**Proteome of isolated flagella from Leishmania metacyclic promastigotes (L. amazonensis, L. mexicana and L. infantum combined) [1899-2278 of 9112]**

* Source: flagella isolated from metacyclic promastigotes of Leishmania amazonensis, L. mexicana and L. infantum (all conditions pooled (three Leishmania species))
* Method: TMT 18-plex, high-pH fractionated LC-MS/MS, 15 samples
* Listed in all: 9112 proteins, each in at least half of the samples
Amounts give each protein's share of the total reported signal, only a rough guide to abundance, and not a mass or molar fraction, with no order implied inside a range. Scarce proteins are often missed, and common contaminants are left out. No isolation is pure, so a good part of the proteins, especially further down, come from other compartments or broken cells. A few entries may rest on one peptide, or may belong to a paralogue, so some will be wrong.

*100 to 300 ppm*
WD domain, G-beta repeat family protein (CGC20_12340); Archaic translocase outer mitochondrial membrane 40, putative (CGC20_14330); Synaptobrevin family protein (CGC20_15615); Thioredoxin family protein (CGC20_19865); Ankyrin repeats (3 copies) family protein (CGC20_25790); Fructose-bisphosphate aldolase (CGC20_29255); Amidohydrolase family protein (CGC20_7045); Zinc-finger of acetyl-transferase ESCO family protein (CGC21_23115); Uncharacterized protein (CGC21_31695); Uncharacterized protein (CGC21_31770); Inosine-5'-monophosphate dehydrogenase (impdh); Uncharacterized protein (JIQ42_00780); Pyruvate, phosphate dikinase (LDBPK_111000); EF-hand domain/EF-hand domain pair, putative (LDBPK_181420); Uncharacterized protein (LdCL_040007600); Uncharacterized protein (LdCL_230005800); Hypothetical_protein_conserved (LDHU3_05.0660); p25-alpha_putative/Pfam:PF05517 (LDHU3_34.2460); Hypothetical_protein_-_conserved (LINF_230009300); Protein_phosphatase_inhibitor_2_(IPP-2)_-_putativ e (LINF_290006600); Hypothetical_protein_-_conserved (LINF_290017600); Phosphoinositide-specific_phospholipase_C_-_efhand-like/Phosphatidylinositol-specific_phospholipase_C_-_X_domain/PDZ_domain_(Also_known_as_DHR_or_GLGF )/PDZ_domain_containing_protein_-_putative (LINF_300011700); 3-hydroxyisobutyryl-CoA hydrolase (LINF_320043900); Thiol-dependent_reductase_1 (LINF_330007600); Proteasome subunit beta (LINJ.12.0003); Surface antigen-like protein (LINJ_05_1210).
Activator of Hsp90 ATPase AHSA1-like N-terminal domain-containing protein (LINJ_18_0210); Uncharacterized protein (LINJ_18_0470); Uncharacterized protein (LINJ_27_1100); Uncharacterized protein (LINJ_28_1040); Putative glucose-regulated protein 78 (LINJ_28_1310); Putative ribose 5-phosphate isomerase (LINJ_28_2100); E2 ubiquitin-conjugating enzyme (LINJ_32_1010); Uncharacterized protein (LINJ_32_3400); Conserved SNF-7-like protein (LINJ_35_0580); RRM domain-containing protein (LMXM_03_0520); Leucine-rich repeat protein (LRRP) (LMXM_08_0170); C2 NT-type domain-containing protein (LMXM_10_0130); Membrane-associated protein (LMXM_10_0219); Amastin-like protein (LMXM_10_0220); Leishmanolysin (LMXM_10_0470); Glycosyl hydrolase-like protein (LMXM_10_1270); Ancestral coatomer element 1 Sec16/Sec31 domain-containing protein (LMXM_11_1160); AB hydrolase-1 domain-containing protein (LMXM_16_0260); Uncharacterized protein (LMXM_16_0660); Cystathionine beta-synthase (LMXM_17_0250); Uncharacterized protein (LMXM_17_0340); Phenazine biosynthesis-like protein (LMXM_17_0480); Abnormal spindle-like microcephaly-associated protein ASH domain-containing protein (LMXM_18_0570); Phosphatidylinositol-4-phosphate 5-kinase (LMXM_20_0580); Uncharacterized protein (LMXM_20_1270); EF-hand domain-containing protein (LMXM_23_0542).
C2 NT-type domain-containing protein (LMXM_23_0547); Inositol-1,3,4-trisphosphate 5/6-kinase (LMXM_24_1930); protein disulfide-isomerase (LMXM_26_0660); Uncharacterized protein (LMXM_26_2250); phosphoenolpyruvate carboxykinase (ATP) (LMXM_27_1810); GMP phosphodiesterase delta subunit domain-containing protein (LMXM_27_2000); TerD domain-containing protein (LMXM_30_2590); Probable eukaryotic initiation factor 4A (LMXM_31_0400); Uncharacterized protein (LMXM_31_2040); P27 protein (LMXM_32_1070); Acid phosphatase (LMXM_32_2160); Shwachman-Bodian-Diamond protein-like protein (LMXM_33_1110); Uncharacterized protein (LMXM_33_3820); DUF4201 domain-containing protein (LMXM_34_0090); c-Myc-binding protein (LMXM_34_5260); RNA helicase (LMXM_36_2130); Cyclin-e binding protein 1-like protein (LMXM_36_2600); HECT domain-containing protein (LMXM_36_4370); Putative aldehyde dehydrogenase (LMXM_36_5180); Phosphodiesterase (PDEB1); Glucose-6-phosphate isomerase (PGI).

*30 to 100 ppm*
phosphopyruvate hydratase (A0A5B8YXZ4); OTU-like cysteine protease family protein (CGC20_0330); Short chain dehydrogenase family protein (CGC20_0405); Ankyrin repeats (3 copies) family protein (CGC20_11395); Hypothetical_protein_conserved (CGC20_12300); Autophagy-related_protein_24/GeneDB:LmjF.35.2420 (CGC20_15485); Protein kinase domain family protein (CGC20_15530); Short chain dehydrogenase family protein (CGC20_15600); Methylthioribose-1-phosphate isomerase (CGC20_19700); Amastin surface glycofamily protein (CGC20_21165); Non-heme dioxygenase in morphine synthesis N-terminal protein family protein (CGC20_25940); Hypothetical_protein_conserved (CGC20_26595); Leucine Rich repeat family protein (CGC20_27520); 40S ribosomal protein S24 (CGC20_28465); mitogen-activated protein kinase kinase (CGC20_29465); ESCRT-II complex subunit family protein (CGC20_29750); Myotubularin-like phosphatase domain family protein (CGC20_31345); Hypothetical_protein_conserved (CGC20_32125); cysteine desulfurase (CGC20_32850); Coatomer subunit epsilon (CGC20_34205); Carbamoyl phosphate synthetase (CGC20_36525); Acyl CoA binding family protein (CGC20_37730); Kinesin motor domain family protein (CGC20_38345); Leucine-rich repeat protein (LRRP) (CGC21_0530).
Cyclic nucleotide-binding domain family protein (CGC21_1400); Protein kinase domain family protein (CGC21_15045); Acidocalcisomal exopolyphosphatase, putative (CGC21_17945); Uncharacterized protein (CGC21_20070); MORN repeat family protein (CGC21_2070); Uncharacterized protein (CGC21_22155); non-specific serine/threonine protein kinase (CGC21_24000); Uncharacterized protein (CGC21_24825); Cytochrome c oxidase subunit IV (CGC21_27470); Hydantoinase B/oxoprolinase family protein (CGC21_3050); Aminopeptidase (CGC21_31560); MRH domain-containing protein (CGC21_32780); Armadillo/beta-catenin-like repeat family protein (CGC21_35185); Uncharacterized protein (CGC21_35975); Not1 N-terminal domain, CCR4-Not complex component family protein (CGC21_8975); AAA+ ATPase domain-containing protein (CUR178_05198); AMP-dependent synthetase/ligase domain-containing protein (CUR178_08360); Acetyl-coenzyme A synthetase (E5LCR1); Elongation factor 2 (EF2-1); Ubiquitin-fold modifier 1 (JIQ42_06082); Cytosolic leucyl aminopeptidase (lap); Putative 60S ribosomal protein L26 (LBRM_24_2130); 3'-nucleotidase/nuclease, putative (LDBPK_120350); Zinc-finger protein ZPR1, putative (LDBPK_171530).
Nucleosome assembly protein, putative (LDBPK_190440); RNA polymerase II-associated protein 3 (LDBPK_272340); Dynein light chain (LDBPK_353180); Ankyrin repeats (3 copies)/Ankyrin repeats (Many copies)/Ankyrin repeat, putative (LdCL_320018100); Protein phosphatase 2C-like protein (LdCL_340030900); ATP pyrophosphate-lyase (LdCL_360040000); Glucose transporter 2 (LdCL_360073000); Hypothetical_protein_conserved (LDHU3_09.0680); RING-type E3 ubiquitin transferase (LDHU3_13.0740); UvrB/uvrC_motif_containing_protein_putative/Pfam: PF02151 (LDHU3_19.0280); Hypothetical_protein_conserved (LDHU3_26.0100); Protein_transport_protein_SEC13_putative/GeneDB:L mjF.32.0050 (LDHU3_32.0090); ATP-binding_cassette_protein_subfamily_B_member_3 _putative/GeneDB:LmjF.32.3080 (LDHU3_32.4140); Aminopeptidase_P1_-_putative (LINF_020005300); Hypothetical_protein_-_conserved (LINF_060009900); Hypothetical_protein_-_conserved (LINF_060014900); Hypothetical_protein_-_conserved (LINF_070014600); Hypothetical_protein_-__conserved (LINF_090011300); Leucine-rich_repeat_protein_-_putative (LINF_100006700); Hypothetical_protein_-_conserved (LINF_150020600); adenylate cyclase (LINF_170007300); Acireductone dioxygenase (LINF_200014700); WD_domain_-_G-beta_repeat_-_putative (LINF_220018600); Hypothetical_protein_-_conserved (LINF_230005000).
Protein_phosphatase_-_putative (LINF_250013300); non-specific serine/threonine protein kinase (LINF_250022300); Hypothetical_protein_-_conserved (LINF_260022700); Hypothetical_protein_-_conserved (LINF_260022800); Isovaleryl-coA_dehydrogenase_-_putative (LINF_270015600); ATP-binding_cassette_subfamily_A_-_member_1_-_putative (LINF_270016000); Predicted_leucine-rich_repeat_protein (LINF_270019500); Hypothetical_protein_-_conserved (LINF_280008000); Cullin_family /Cullin_protein_neddylation_domain_containing_protein_-_putative (LINF_280027800); Alpha N-terminal protein methyltransferase 1 (LINF_300013700); Ubiquitin_hydrolase_-_putative (LINF_300017600); Hypothetical_protein_-_conserved (LINF_320026500); Hypothetical_protein (LINF_320027800); Tubulin-specific chaperone A (LINF_320036950); LIM_domain_containing_protein_-_putative (LINF_330035700); 1_-2-Dihydroxy-3-keto-5 -methylthiopentene_dioxygenase_-_putative (LINF_340052200); Xaa-Pro dipeptidase (LINF_350028800); Zinc-finger_of_a_C2HC-type_-_putative (LINF_360010200); Hypothetical_protein_-_conserved (LINF_360010500); Hypothetical_protein_-_conserved (LINF_360015500); Tetratricopeptide_repeat/TPR_repeat_-_putative (LINF_360024200); PSP1_C-terminal_conserved_region_containing_protein_-_putative (LINF_360055000); Phosphoribosylpyrophosphate_synthetase_-_putative (LINF_360063600); Hypothetical_protein_-_conserved (LINF_360070000).
Small_G-protein_-_putative (LINF_360072500); AP complex subunit beta (LINF_360079500); Uncharacterized protein (LINJ_05_0940); Uncharacterized protein (LINJ_07_0690); Uncharacterized protein (LINJ_08_1190); Uncharacterized protein (LINJ_10_0190); Glycosyl hydrolase-like protein (LINJ_10_1420); NGG1 interacting factor 3-like protein (LINJ_11_0130); Uncharacterized protein (LINJ_11_0310); Putative 14-3-3 protein (LINJ_11_0350); Putative Ran-binding protein 1 (LINJ_13_1530); Uncharacterized protein (LINJ_15_0110); Citrate synthase (LINJ_18_0700); Uncharacterized protein (LINJ_19_0500); Band 7 domain-containing protein (LINJ_19_1270); Protein kinase domain-containing protein (LINJ_22_0990); Aldose 1-epimerase-like protein (LINJ_23_0470); Putative dynein light chain (LINJ_24_1050); Uncharacterized protein (LINJ_24_2010); 40S ribosomal protein S8 (LINJ_24_2160); Uncharacterized protein (LINJ_25_0960); Uncharacterized protein (LINJ_26_2180); Uncharacterized protein (LINJ_27_1880); Putative glycoprotein 96-92 (LINJ_28_2370).
Uncharacterized protein (LINJ_30_0100); Kinesin-like protein (LINJ_30_0350); Uncharacterized protein (LINJ_30_1100); Uncharacterized protein (LINJ_33_0950); Uncharacterized protein (LINJ_33_0970); Uncharacterized protein (LINJ_35_0060); Uncharacterized protein (LINJ_35_1070); Uncharacterized protein (LINJ_35_2380); Putative T-lymphocyte triggering factor (LINJ_36_2000); Uncharacterized protein (LINJ_36_2680); Uncharacterized protein (LINJ_36_3700); Coiled-coil domain-containing protein 135 (LMJF_05_1020); Electron transfer flavoprotein-ubiquinone oxidoreductase (LMJF_07_0600); BD-FAE-like domain-containing protein (LMJF_15_0330); RRM domain-containing protein (LMJF_24_1570); DUF1935 domain-containing protein (LMJF_25_1750); Putative high mobility group protein homolog tdp-1 (LMJF_29_0850); Uncharacterized protein (LMJF_33_2060); Uncharacterized protein (LMJF_33_2800); Putative cAMP-specific phosphodiesterase (LMXM_04_0030); NAC-A/B domain-containing protein (LMXM_04_0760); Uncharacterized protein (LMXM_04_1080); Uncharacterized protein (LMXM_05_0890); Histone H4 (LMXM_06_0010).
Leucine zipper transcription factor-like protein 1 (LMXM_06_0250); glutamine synthetase (LMXM_06_0370); deoxyribose-phosphate aldolase (LMXM_06_1070); FAD-binding domain-containing protein (LMXM_06_1240); HECT-type E3 ubiquitin transferase (LMXM_07_0280); Putative centrin (Putative caltractin) (LMXM_07_0710); Importin N-terminal domain-containing protein (LMXM_07_0720); Putative nucleolar RNA-binding protein (LMXM_07_0990); Structural maintenance of chromosomes protein (LMXM_08_0010); Anaphase-promoting complex subunit 4-like WD40 domain-containing protein (LMXM_08_1190); Uncharacterized protein (LMXM_08_29_1290); Bacterial surface antigen (D15) domain-containing protein (LMXM_08_29_1820); Putative GTP-binding protein (LMXM_08_29_2200); Uncharacterized protein (LMXM_09_0870); CCHC-type domain-containing protein (LMXM_09_1230); Putative cytochrome b5-like protein (LMXM_09_1490); EF-hand domain-containing protein (LMXM_09_1530); WGS CADB00000000 data, contig 84 (LmxM_10_0380_1); Nuclear transport factor 2 (LMXM_10_0850); MORN repeat-containing protein 5 (LMXM_11_0090); ATPase ASNA1 homolog (LMXM_11_0700); Palmitoyltransferase (LMXM_11_1080); Putative hydroxyacylglutathione hydrolase (Putative glyoxalase ii) (LMXM_12_0220); alanine transaminase (LMXM_12_0630).
Uncharacterized protein (LMXM_13_0070); RING-type E3 ubiquitin transferase (LMXM_13_0660); Proteasome subunit alpha type (LMXM_14_0310); Elongation of fatty acids protein (LMXM_14_0705); Putative delta-6 fatty acid desaturase (LMXM_14_1340); CRAL-TRIO domain-containing protein (LMXM_15_0610); thioredoxin-dependent peroxiredoxin (LMXM_15_1160); DUF4110 domain-containing protein (LMXM_16_0080); Uncharacterized protein (LMXM_17_0260); Uncharacterized protein (LMXM_17_0420); Protein kinase domain-containing protein (LMXM_17_0490); Putative ATP-dependent RNA helicase (LMXM_17_0920); Putative L-gulonolactone oxidase (LMXM_17_1360); Putative zinc-finger protein ZPR1 (LMXM_17_1410); UDP-galactopyranose mutase (LMXM_18_0200); Putative RNA-binding protein (LMXM_18_0220); Uncharacterized protein (LMXM_18_0550); RING-type E3 ubiquitin transferase (LMXM_18_1150); Nucleolar complex protein 2 (LMXM_18_1610); Glutamate--cysteine ligase (LMXM_18_1660); HTH cro/C1-type domain-containing protein (LMXM_19_0190); Putative polyprenyl synthase (LMXM_19_0220); TOG domain-containing protein (LMXM_19_0250); Intraflagellar transport protein component,putative (LMXM_19_0320).
Dynein light chain (LMXM_19_0960); Midasin (LMXM_20_0260); Acireductone dioxygenase (LMXM_20_0970); DNAj-like protein (LMXM_20_1130); Putative aminoacylase (LMXM_20_1550); Methionine aminopeptidase 2 (LMXM_21_0840); V-type proton ATPase subunit H (LMXM_21_1340); Plant heme peroxidase family profile domain-containing protein (LMXM_21_1567); Uncharacterized protein (LMXM_22_0210); Uncharacterized protein (LMXM_22_0260); SUI1 domain-containing protein (LMXM_22_0790); MORN repeat-containing protein (LMXM_22_1400); Putative 40S ribosomal protein L14 (LMXM_22_1520); CCR4-NOT transcription complex subunit 11 (LMXM_23_0020); Putative multidrug resistance protein (Putative p-glycoprotein) (Putative abc transporter) (LMXM_23_0220); Transmembrane protein (LMXM_23_0840); BAR domain-containing protein (LMXM_23_1000); Coronin (LMXM_23_1165); Hypothetical predicted transmembrane protein (LMXM_24_0440); Putative tubulin folding cofactor D (LMXM_24_2020); Putative 60S ribosomal protein L26 (LMXM_24_2050); Hydroxymethylglutaryl-coenzyme A synthase N-terminal domain-containing protein (LMXM_24_2110); Ataxin-10 domain-containing protein (LMXM_25_0550); DNAj-like protein (LMXM_25_1100).
Elongation factor 2 (LMXM_25_2080); Uncharacterized protein (LMXM_25_2090); Uncharacterized protein (LMXM_25_2190); Ribosome production factor 2 homolog (LMXM_26_0010); adenine phosphoribosyltransferase (LMXM_26_0140); Uncharacterized protein (LMXM_26_0840); 60S ribosomal export protein NMD3 (LMXM_26_0970); Uncharacterized protein (LMXM_26_1180); Putative nucleoporin (LMXM_27_0380); Putative calpain-like cysteine peptidase (LMXM_27_0490); Glutaredoxin-like protein (LMXM_27_0810); Vesicle-fusing ATPase (LMXM_27_1070); ethanolamine kinase (LMXM_27_1420); CCAAT-binding factor domain-containing protein (LMXM_27_1450); Obg-like ATPase 1 (LMXM_27_2330); Calmodulin-like protein (LMXM_28_0800); Dynein-light chain-protein (LMXM_28_0950); Haloacid dehalogenase-like hydrolase-like protein (LMXM_28_1350); Divalent cation transporter (LMXM_28_1940); GrpE protein homolog (LMXM_29_0730); HECT-type E3 ubiquitin transferase (LMXM_29_0910); Adenylate kinase isoenzyme 6 homolog (LMXM_29_1890); UV excision repair protein RAD23 (LMXM_29_3300); Dynein regulatory complex subunit 3 (LMXM_29_3640).
Uncharacterized protein (LMXM_30_0090); Uncharacterized protein (LMXM_30_0750); p-glycoprotein e (LMXM_30_1270); inosine/xanthosine triphosphatase (LMXM_30_1620); Uncharacterized protein (LMXM_30_2080); Uncharacterized protein (LMXM_30_2370); Uncharacterized protein (LMXM_31_0010); Protein SEY1 homolog (LMXM_31_0370); Uncharacterized protein (LMXM_31_0510); Putative OSM3-like kinesin (LMXM_31_0680); E2 ubiquitin-conjugating enzyme (LMXM_31_0960); Uncharacterized protein (LMXM_31_1680); Pumilio/PUF RNA binding protein 7 (LMXM_31_1750); Chaperonin HSP60, mitochondrial,putative (LMXM_31_1850); Putative cystathionine beta-lyase (LMXM_31_2640); VPS9 domain-containing protein (LMXM_31_3200); Putative 60S ribosomal protein L2 (LMXM_31_3900); Geranylgeranyl transferase type-2 subunit alpha (LMXM_32_1030); Anaphase-promoting complex subunit 5 domain-containing protein (LMXM_32_1720); Nucleolar GTP-binding protein 1 (LMXM_32_1870); SPRY domain-containing protein (LMXM_32_2170); RESC1/2 CYTH-like domain-containing protein (LMXM_32_2730); Putative calcium channel protein (Putative ion transporter) (LMXM_33_0480); Dihydroxyacetonephosphate acetyltransferase (LMXM_33_1090).
Flagellar attachment zone protein (LMXM_33_2530); Uncharacterized protein (LMXM_33_2760); NAD-dependent epimerase/dehydratase domain-containing protein (LMXM_33_3190); Uncharacterized protein (LMXM_33_3580); Uncharacterized protein (LMXM_33_4200); Proteasome subunit beta (LMXM_33_4340); 3-dehydrosphinganine reductase (LMXM_34_0330); Uncharacterized protein (LMXM_34_0900); FCP1 homology domain-containing protein (LMXM_34_1510); Putative 60S Ribosomal protein L36 (LMXM_34_1920); Putative kinesin (LMXM_34_2090); short-chain 2-methylacyl-CoA dehydrogenase (LMXM_34_2730); riboflavin kinase (LMXM_34_3160); EF-hand domain-containing protein (LMXM_34_4060); Putative elongation factor 1-alpha (Hsp70 subfamily b suppressor 1) (LMXM_34_4150); FYVE-type domain-containing protein (LMXM_34_4260); Stress-inducible protein STI1 homolog (LMXM_36_0070); Uncharacterized protein (LMXM_36_1750); Protein kinase domain-containing protein (LMXM_36_2630); Importin N-terminal domain-containing protein (LMXM_36_2720); Succinate--CoA ligase (LMXM_36_2950); Putative ATP-dependent RNA helicase (LMXM_36_3000); Putative ATP synthase (LMXM_36_3100); Uncharacterized protein (LMXM_36_3300).
Inosine triphosphate pyrophosphatase (LMXM_36_4630); Ribosome assembly factor mrt4 (LMXM_36_4650); Calponin-homology (CH) domain-containing protein (LMXM_36_4920); Uncharacterized protein (LMXM_36_5930); Protein kinase domain-containing protein (LMXM_36_6090); Sucrase/ferredoxin-like family protein (LMXM_36_6180); Rab-GAP TBC domain-containing protein (LMXM_36_6370); Sec61-like pretranslocation protein, putative (LPMP_111060); Uncharacterized protein (LPMP_252170); EF-hand domain-containing protein (LSCM1_02258); 40S ribosomal protein S19 protein (LSCM4_01008); Tetratricopeptide repeat protein 5 OB fold domain-containing protein (LSCM4_02276); Kinesin-like protein (LtaPh_2308300); Dynein heavy chain, putative (LtaPh_2726400); Leishmanolysin (LtaPh_9902501); DNA-(apurinic or apyrimidinic site) endonuclease (map); Mercaptopyruvate sulfurtransferase (MST); Alpha tubulin (Q66VD0); pteridine reductase (Q6QDB5).